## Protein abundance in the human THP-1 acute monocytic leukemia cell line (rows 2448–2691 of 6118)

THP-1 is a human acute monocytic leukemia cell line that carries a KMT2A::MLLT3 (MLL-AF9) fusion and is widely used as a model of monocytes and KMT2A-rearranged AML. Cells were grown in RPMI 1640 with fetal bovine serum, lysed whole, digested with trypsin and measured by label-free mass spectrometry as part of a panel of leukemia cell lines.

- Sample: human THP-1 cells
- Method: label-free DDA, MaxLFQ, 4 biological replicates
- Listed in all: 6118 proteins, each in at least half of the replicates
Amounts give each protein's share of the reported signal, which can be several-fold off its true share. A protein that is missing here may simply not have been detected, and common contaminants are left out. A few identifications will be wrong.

{"gene": "ZNF598", "abundance (ppm)": 45}
{"gene": "DUSP23", "abundance (ppm)": 45}
{"gene": "NAPG", "abundance (ppm)": 45}
{"gene": "CD44", "abundance (ppm)": 45}
{"gene": "COPS6", "abundance (ppm)": 45}
{"gene": "ALDH1B1", "abundance (ppm)": 45}
{"gene": "EHHADH", "abundance (ppm)": 45}
{"gene": "DPM1", "abundance (ppm)": 45}
{"gene": "STAMBP", "abundance (ppm)": 45}
{"gene": "VPS36", "abundance (ppm)": 45}
{"gene": "SHTN1", "abundance (ppm)": 45}
{"gene": "HTT", "abundance (ppm)": 45}
{"gene": "OSGEP", "abundance (ppm)": 45}
{"gene": "CBX4", "abundance (ppm)": 45}
{"gene": "SERPINB6", "abundance (ppm)": 45}
{"gene": "WAC", "abundance (ppm)": 45}
{"gene": "MRPS34", "abundance (ppm)": 45}
{"gene": "WASHC5", "abundance (ppm)": 45}
{"gene": "MARCKSL1", "abundance (ppm)": 45}
{"gene": "MRPS16", "abundance (ppm)": 45}
{"gene": "NOP16", "abundance (ppm)": 44}
{"gene": "NOSIP", "abundance (ppm)": 44}
{"gene": "FAM162A", "abundance (ppm)": 44}
{"gene": "AGO2", "abundance (ppm)": 44}
{"gene": "ATP2A3", "abundance (ppm)": 44}
{"gene": "CASP8", "abundance (ppm)": 44}
{"gene": "YARS2", "abundance (ppm)": 44}
{"gene": "CYP51A1", "abundance (ppm)": 44}
{"gene": "AP3M1", "abundance (ppm)": 44}
{"gene": "CNOT10", "abundance (ppm)": 44}
{"gene": "STX4", "abundance (ppm)": 44}
{"gene": "RNGTT", "abundance (ppm)": 44}
{"gene": "RNMT", "abundance (ppm)": 44}
{"gene": "DNAJC10", "abundance (ppm)": 44}
{"gene": "THUMPD3", "abundance (ppm)": 44}
{"gene": "MPHOSPH10", "abundance (ppm)": 44}
{"gene": "S100A10", "abundance (ppm)": 44}
{"gene": "HGH1", "abundance (ppm)": 44}
{"gene": "PSMG1", "abundance (ppm)": 44}
{"gene": "DPP9", "abundance (ppm)": 44}
{"gene": "SYNGR2", "abundance (ppm)": 44}
{"gene": "FGD3", "abundance (ppm)": 44}
{"gene": "DCAF1", "abundance (ppm)": 44}
{"gene": "PAPSS1", "abundance (ppm)": 44}
{"gene": "METTL3", "abundance (ppm)": 44}
{"gene": "ASPSCR1", "abundance (ppm)": 44}
{"gene": "NIP7", "abundance (ppm)": 44}
{"gene": "RUNX1", "abundance (ppm)": 44}
{"gene": "UHRF2", "abundance (ppm)": 44}
{"gene": "MAGT1", "abundance (ppm)": 44}
{"gene": "TKFC", "abundance (ppm)": 43}
{"gene": "DCP1A", "abundance (ppm)": 43}
{"gene": "DIS3L2", "abundance (ppm)": 43}
{"gene": "GSK3B", "abundance (ppm)": 43}
{"gene": "TMED7/TICAM2", "abundance (ppm)": 43}
{"gene": "PI4KA", "abundance (ppm)": 43}
{"gene": "DDX3Y", "abundance (ppm)": 43}
{"gene": "NDUFB9", "abundance (ppm)": 43}
{"gene": "HACD3", "abundance (ppm)": 43}
{"gene": "EIF2B5", "abundance (ppm)": 43}
{"gene": "ZC3H13", "abundance (ppm)": 43}
{"gene": "AFG2A", "abundance (ppm)": 43}
{"gene": "CSNK1A1/CSNK1A1L", "abundance (ppm)": 43}
{"gene": "RASSF2", "abundance (ppm)": 43}
{"gene": "DYNC1LI2", "abundance (ppm)": 43}
{"gene": "ACO1", "abundance (ppm)": 43}
{"gene": "GTF3C4", "abundance (ppm)": 43}
{"gene": "NDUFAF4", "abundance (ppm)": 43}
{"gene": "PWP1", "abundance (ppm)": 43}
{"gene": "BRD2", "abundance (ppm)": 43}
{"gene": "INTS4", "abundance (ppm)": 43}
{"gene": "ARFIP1", "abundance (ppm)": 43}
{"gene": "ALDH6A1", "abundance (ppm)": 43}
{"gene": "CCDC51", "abundance (ppm)": 43}
{"gene": "DIP2B", "abundance (ppm)": 43}
{"gene": "SNTB1", "abundance (ppm)": 42}
{"gene": "NDUFB7", "abundance (ppm)": 42}
{"gene": "MAP7D1", "abundance (ppm)": 42}
{"gene": "MSRA", "abundance (ppm)": 42}
{"gene": "NADK2", "abundance (ppm)": 42}
{"gene": "RAB44", "abundance (ppm)": 42}
{"gene": "VPS26B", "abundance (ppm)": 42}
{"gene": "WDR76", "abundance (ppm)": 42}
{"gene": "RPP30", "abundance (ppm)": 42}
{"gene": "ORC2", "abundance (ppm)": 42}
{"gene": "SPCS1", "abundance (ppm)": 42}
{"gene": "AZU1", "abundance (ppm)": 42}
{"gene": "DCUN1D1", "abundance (ppm)": 42}
{"gene": "LEMD3", "abundance (ppm)": 42}
{"gene": "MIPEP", "abundance (ppm)": 42}
{"gene": "ILVBL", "abundance (ppm)": 42}
{"gene": "SNF8", "abundance (ppm)": 42}
{"gene": "MYO5A", "abundance (ppm)": 42}
{"gene": "MTPAP", "abundance (ppm)": 42}
{"gene": "NENF", "abundance (ppm)": 42}
{"gene": "HERC4", "abundance (ppm)": 42}
{"gene": "UBE2T", "abundance (ppm)": 42}
{"gene": "EP400", "abundance (ppm)": 42}
{"gene": "CGAS", "abundance (ppm)": 42}
{"gene": "IREB2", "abundance (ppm)": 42}
{"gene": "POLE3", "abundance (ppm)": 42}
{"gene": "THOC6", "abundance (ppm)": 42}
{"gene": "GGA2", "abundance (ppm)": 42}
{"gene": "TERF2", "abundance (ppm)": 42}
{"gene": "TAP1", "abundance (ppm)": 42}
{"gene": "FNDC3B", "abundance (ppm)": 42}
{"gene": "CARS2", "abundance (ppm)": 41}
{"gene": "CNOT3", "abundance (ppm)": 41}
{"gene": "NUP58", "abundance (ppm)": 41}
{"gene": "SYNE3", "abundance (ppm)": 41}
{"gene": "SCARB2", "abundance (ppm)": 41}
{"gene": "KIFBP", "abundance (ppm)": 41}
{"gene": "RBM12B", "abundance (ppm)": 41}
{"gene": "WASHC4", "abundance (ppm)": 41}
{"gene": "AP3S1", "abundance (ppm)": 41}
{"gene": "DNAJB6", "abundance (ppm)": 41}
{"gene": "GNPAT", "abundance (ppm)": 41}
{"gene": "LANCL1", "abundance (ppm)": 41}
{"gene": "CIAO2B", "abundance (ppm)": 41}
{"gene": "TASOR", "abundance (ppm)": 41}
{"gene": "COX7A2", "abundance (ppm)": 41}
{"gene": "PRKCA", "abundance (ppm)": 41}
{"gene": "IFI16", "abundance (ppm)": 41}
{"gene": "USP8", "abundance (ppm)": 41}
{"gene": "PEX14", "abundance (ppm)": 41}
{"gene": "UBE2Z", "abundance (ppm)": 41}
{"gene": "NDC1", "abundance (ppm)": 41}
{"gene": "FKBP15", "abundance (ppm)": 41}
{"gene": "AMPD2", "abundance (ppm)": 41}
{"gene": "GPHN", "abundance (ppm)": 41}
{"gene": "VPS11", "abundance (ppm)": 41}
{"gene": "PRCC", "abundance (ppm)": 41}
{"gene": "EXOC7", "abundance (ppm)": 41}
{"gene": "MTR", "abundance (ppm)": 41}
{"gene": "IRF5", "abundance (ppm)": 41}
{"gene": "GM2A", "abundance (ppm)": 41}
{"gene": "ANAPC7", "abundance (ppm)": 41}
{"gene": "IST1", "abundance (ppm)": 41}
{"gene": "DDX41", "abundance (ppm)": 41}
{"gene": "PRKAG1", "abundance (ppm)": 40}
{"gene": "NDUFA2", "abundance (ppm)": 40}
{"gene": "CASP3", "abundance (ppm)": 40}
{"gene": "CRYZ", "abundance (ppm)": 40}
{"gene": "MRPL13", "abundance (ppm)": 40}
{"gene": "ARFGAP1", "abundance (ppm)": 40}
{"gene": "SNRPF", "abundance (ppm)": 40}
{"gene": "MRPL53", "abundance (ppm)": 40}
{"gene": "OXA1L", "abundance (ppm)": 40}
{"gene": "UBE2E2", "abundance (ppm)": 40}
{"gene": "PSPH", "abundance (ppm)": 40}
{"gene": "HMGN5", "abundance (ppm)": 40}
{"gene": "IKBKG", "abundance (ppm)": 40}
{"gene": "WDR75", "abundance (ppm)": 40}
{"gene": "TRMT1", "abundance (ppm)": 40}
{"gene": "KANK2", "abundance (ppm)": 40}
{"gene": "PRP4K", "abundance (ppm)": 40}
{"gene": "PPP4C", "abundance (ppm)": 40}
{"gene": "FAM50A", "abundance (ppm)": 40}
{"gene": "PPWD1", "abundance (ppm)": 40}
{"gene": "CPPED1", "abundance (ppm)": 40}
{"gene": "RELA", "abundance (ppm)": 40}
{"gene": "STRN", "abundance (ppm)": 40}
{"gene": "CGGBP1", "abundance (ppm)": 40}
{"gene": "SREK1", "abundance (ppm)": 40}
{"gene": "QPRT", "abundance (ppm)": 40}
{"gene": "HOMER3", "abundance (ppm)": 40}
{"gene": "BCAP29", "abundance (ppm)": 40}
{"gene": "EXOSC6", "abundance (ppm)": 40}
{"gene": "ZNF143", "abundance (ppm)": 40}
{"gene": "TIMMDC1", "abundance (ppm)": 40}
{"gene": "GATM", "abundance (ppm)": 40}
{"gene": "CD38", "abundance (ppm)": 40}
{"gene": "ADISSP", "abundance (ppm)": 40}
{"gene": "CKAP2", "abundance (ppm)": 40}
{"gene": "MICOS13", "abundance (ppm)": 40}
{"gene": "RAD23A", "abundance (ppm)": 39}
{"gene": "MMUT", "abundance (ppm)": 39}
{"gene": "AATF", "abundance (ppm)": 39}
{"gene": "EIF2B4", "abundance (ppm)": 39}
{"gene": "MACROH2A2", "abundance (ppm)": 39}
{"gene": "ZC3HC1", "abundance (ppm)": 39}
{"gene": "CCDC43", "abundance (ppm)": 39}
{"gene": "CDC27", "abundance (ppm)": 39}
{"gene": "SAR1B", "abundance (ppm)": 39}
{"gene": "DBT", "abundance (ppm)": 39}
{"gene": "MAP2K1", "abundance (ppm)": 39}
{"gene": "ERCC2", "abundance (ppm)": 39}
{"gene": "TRIP6", "abundance (ppm)": 39}
{"gene": "PBXIP1", "abundance (ppm)": 39}
{"gene": "HEATR3", "abundance (ppm)": 39}
{"gene": "TLE3", "abundance (ppm)": 39}
{"gene": "PGM3", "abundance (ppm)": 39}
{"gene": "CDH13", "abundance (ppm)": 39}
{"gene": "BUD31", "abundance (ppm)": 39}
{"gene": "RHOT2", "abundance (ppm)": 39}
{"gene": "POLR2I", "abundance (ppm)": 39}
{"gene": "UBE2E1", "abundance (ppm)": 39}
{"gene": "MAPRE2", "abundance (ppm)": 39}
{"gene": "SDCBP", "abundance (ppm)": 39}
{"gene": "RPTOR", "abundance (ppm)": 39}
{"gene": "APP", "abundance (ppm)": 39}
{"gene": "PRPS2", "abundance (ppm)": 39}
{"gene": "BAG5", "abundance (ppm)": 39}
{"gene": "MRPS30", "abundance (ppm)": 39}
{"gene": "BAX", "abundance (ppm)": 39}
{"gene": "ARIH1", "abundance (ppm)": 39}
{"gene": "MAZ", "abundance (ppm)": 39}
{"gene": "UTP4", "abundance (ppm)": 39}
{"gene": "PCF11", "abundance (ppm)": 39}
{"gene": "STAT5A", "abundance (ppm)": 39}
{"gene": "SHOC2", "abundance (ppm)": 39}
{"gene": "ZNF516", "abundance (ppm)": 39}
{"gene": "NDUFA7", "abundance (ppm)": 39}
{"gene": "FNBP1", "abundance (ppm)": 39}
{"gene": "NDUFS4", "abundance (ppm)": 39}
{"gene": "NIF3L1", "abundance (ppm)": 39}
{"gene": "GIT1", "abundance (ppm)": 39}
{"gene": "HEXIM1", "abundance (ppm)": 38}
{"gene": "ABR", "abundance (ppm)": 38}
{"gene": "SLC38A10", "abundance (ppm)": 38}
{"gene": "MYO9B", "abundance (ppm)": 38}
{"gene": "GOLIM4", "abundance (ppm)": 38}
{"gene": "TAX1BP1", "abundance (ppm)": 38}
{"gene": "SLC29A1", "abundance (ppm)": 38}
{"gene": "PUS7", "abundance (ppm)": 38}
{"gene": "HNMT", "abundance (ppm)": 38}
{"gene": "WRNIP1", "abundance (ppm)": 38}
{"gene": "VPS16", "abundance (ppm)": 38}
{"gene": "ARFGEF2", "abundance (ppm)": 38}
{"gene": "SPC25", "abundance (ppm)": 38}
{"gene": "RPAP1", "abundance (ppm)": 38}
{"gene": "CDC23", "abundance (ppm)": 38}
{"gene": "NHLRC2", "abundance (ppm)": 38}
{"gene": "NLE1", "abundance (ppm)": 38}
{"gene": "SDF4", "abundance (ppm)": 38}
{"gene": "LTV1", "abundance (ppm)": 38}
{"gene": "UBLCP1", "abundance (ppm)": 38}
{"gene": "UQCR10", "abundance (ppm)": 38}
{"gene": "SSU72", "abundance (ppm)": 38}
{"gene": "CPM", "abundance (ppm)": 38}
{"gene": "MRPL44", "abundance (ppm)": 38}
{"gene": "ABLIM1", "abundance (ppm)": 38}
{"gene": "GMIP", "abundance (ppm)": 37}
{"gene": "FTH1", "abundance (ppm)": 37}